Title: Negative-ion lipid profile of normal rat colon

Whole colon tissue from untreated control rats was extracted and analysed by reversed-phase LC-MS in negative-ion mode. This mode detects free fatty acids, PE and the acidic phospholipids (PS, PI, PG, cardiolipin) well.

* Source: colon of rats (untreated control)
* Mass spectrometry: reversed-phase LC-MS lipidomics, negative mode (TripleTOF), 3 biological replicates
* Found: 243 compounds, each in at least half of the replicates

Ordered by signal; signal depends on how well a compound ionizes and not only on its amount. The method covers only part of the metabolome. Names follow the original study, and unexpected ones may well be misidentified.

rank,molecule
1,FA 18:1
2,FA 16:0
3,Arachidonic acid
4,FA 18:0
5,FA 18:2
6,PE P-38:4
7,PE P-36:4
8,PE P-38:5
9,PE P-40:4
10,FA 20:1
11,LPE 18:0
12,PC 34:1
13,PE 38:6
14,FA 20:2
15,PE 40:4
16,FA 22:1
17,PC 38:4
18,PC 36:4
19,PS 38:4
20,FA 22:0
21,PS 36:1
22,FA 20:0
23,PE 38:5
24,FA 24:0
25,PE P-38:6
26,PE P-40:5
27,FA 24:1
28,PS 40:4
29,PC 32:0
30,PI 38:4
31,PE P-38:3
32,PE P-36:1
33,FA 22:3
34,PE P-40:6
35,PE P-40:3
36,PC 36:1
37,PE 36:2
38,PE P-34:1
39,PC 32:1
40,PS 40:5
41,PE 36:4
42,PE 40:5
43,PG 34:1
44,PC 36:2
45,PE P-36:2
46,PE 34:1
47,PI 38:3
48,CL 82:9
49,PC 34:2
50,CL 74:7
51,PC 36:3
52,PC 38:5
53,PE P-42:4
54,PE P-42:5
55,LPE 18:1
56,PC 30:0
57,PS 40:6
58,PE 36:3
59,PS 38:3
60,FA 22:2
61,PC 38:3
62,PE P-38:1
63,PI 34:1
64,PE 40:7
65,PS 36:2
66,PC 40:4
67,PE 40:1
68,PC 40:8
69,PE 35:4
70,PE 42:4
71,PE 40:3
72,PC 34:4
73,PC 32:2
74,PC 28:0
75,PE 38:1
76,PA 40:5
77,PE 30:0
78,FA 24:2
79,PC 38:6
80,PE P-36:5
81,PE 40:2
82,CL 78:1
83,CL 72:6
84,PE 34:2
85,PC 40:5
86,PG 36:2
87,PC 38:2
88,PC 31:0
89,PS 40:1
90,PC 30:1
91,PE 38:2
92,CL 70:3
93,PE 42:1
94,PG 35:1
95,PE 42:5
96,PC 38:1
97,PE P-40:2
98,PC 29:0
99,PS 38:1
100,FA 24:3
101,CL 72:7
102,PI 36:4
103,PC 40:1
104,PC 36:5
105,PC 33:1
106,CL 70:5
107,PS 35:1
108,CL 72:5
109,PC 40:2
110,PA 38:4
111,PE P-36:0
112,CL 74:8
113,PI 38:5
114,CL 74:9
115,PE 33:2
116,PE P-34:0
117,PE 32:1
118,LPE 22:4
119,PI 36:1
120,PI 36:2
121,PE 37:4
122,PE 42:2
123,PS 42:5
124,LPE 22:0
125,PS 38:2
126,PE 40:8
127,PG 36:1
128,PC 36:0
129,PE P-42:6
130,PS 34:1
131,PC 34:3
132,PE 34:3
133,PE 44:5
134,PC 40:3
135,PA 36:1
136,PG 40:6
137,PG 44:9
138,PI 40:5
139,PE 35:1
140,PC 40:6
141,PE 39:6
142,PE 44:4
143,PG 36:3
144,CL 74:5
145,PS 39:4
146,PS 40:2
147,PG 40:5
148,PC 35:4
149,PG 40:7
150,PS 38:5
151,PE P-32:0
152,CL 72:8
153,PC 35:1
154,PC 31:1
155,PG 38:5
156,PE 42:3
157,PE 37:5
158,PG 44:10
159,PC 37:4
160,CL 74:6
161,PC 42:1
162,CL 76:10
163,PC 33:2
164,PC 42:2
165,PE 39:4
166,PE 41:1
167,PG 40:4
168,PI 36:3
169,PC 35:2
170,CL 76:9
171,PE 36:0
172,PC 42:5
173,PI 40:4
174,CL 76:11
175,PA 38:2
176,PS 37:1
177,PC 44:4
178,PC 40:7
179,PG 44:11
180,PE 39:1
181,PC 36:6
182,LPE 22:5
183,CL 70:4
184,PG 42:8
185,PI 34:2
186,PG 38:3
187,CL 72:4
188,PC 33:0
189,PC 30:2
190,CL 78:11
191,PE 43:4
192,PG 42:9
193,PE 32:0
194,PG 44:8
195,PG 40:8
196,PG 34:2
197,PA 36:2
198,LPE 19:0
199,PC 41:1
200,PC 44:5
201,PC 37:5
202,PG 42:10
203,PG 36:4
204,PE 35:2
205,PS 36:4
206,PC 42:3
207,PE 37:1
208,PI 39:4
209,PE P-33:1
210,PG 42:7
211,PI 32:1
212,PG 33:0
213,PG 38:6
214,LPE 20:2
215,PG 38:4
216,PC 31:2
217,LPE 20:3
218,PC 32:4
219,PS 41:6
220,CL 66:3
221,CL 78:12
222,PE 32:2
223,PA 34:1
224,CL 68:2
225,PG 32:1
226,CL 76:12
227,PC 35:3
228,PG 32:0
229,PE 31:0
230,PG 38:2
231,PA 38:5
232,PC 27:0
233,PI 38:6
234,PE 37:2
235,PC 26:0
236,LPE 16:1
237,PE 36:6
238,PI 40:6
239,PG 33:1
240,PC 43:4
241,LPE 22:2
242,CL 68:1
243,LPE 20:5

Free fatty acids ionize efficiently in negative mode and lead the ranking, with oleate, palmitate, arachidonate and stearate on top. Among phospholipids, ethanolamine plasmalogens carrying arachidonate (PE P-38:4, PE P-36:4) are the most prominent, as is common in intestinal mucosa.